# Schizosaccharomyces pombe vps5 – Vacuolar protein sorting-associated protein vps5 [Q9C0U7]

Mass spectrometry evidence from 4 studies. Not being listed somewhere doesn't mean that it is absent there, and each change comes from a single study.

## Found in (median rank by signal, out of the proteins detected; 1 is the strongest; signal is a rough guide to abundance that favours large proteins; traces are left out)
  cultured cells [no. 1400 of 2400 (3 studies, 960 to 1400)]

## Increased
  Schizosaccharomyces pombe whole-cell lysates | phosphate-free medium for 4 h vs before starvation | 1.4×
  Schizosaccharomyces pombe whole-cell lysates | phosphate-free medium for 8 h vs before starvation | 1.4×
  Schizosaccharomyces pombe whole-cell lysates | phosphate-free medium for 12 h vs before starvation | 1.5×
  Schizosaccharomyces pombe whole-cell lysates | phosphate-free medium for 24 h vs before starvation | 1.5×